## A0A0K8RN57 (Putative til domain protein) in Ixodes ricinus

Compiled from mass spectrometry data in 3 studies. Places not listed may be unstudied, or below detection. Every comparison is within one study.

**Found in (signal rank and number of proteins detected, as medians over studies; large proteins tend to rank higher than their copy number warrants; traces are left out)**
- eggs: no. 13 of 210 (1 study)
- hemocytes: no. 53 of 220 (1 study)

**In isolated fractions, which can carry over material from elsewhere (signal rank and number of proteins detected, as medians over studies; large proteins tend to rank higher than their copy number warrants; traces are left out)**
- hemolymph plasma, blood plasma: no. 65 of 310 (1 study)

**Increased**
- midgut of adult female Ixodes ricinus ticks | 4 days after detachment vs unfed | quantified only in 4 days after detach (n=3)
- midgut of adult female Ixodes ricinus ticks | 6 days after detachment vs unfed | quantified only in 6 days after detach (n=3)
- midgut of adult female Ixodes ricinus ticks | 11 days after detachment vs unfed | quantified only in 11 days after detach (n=3)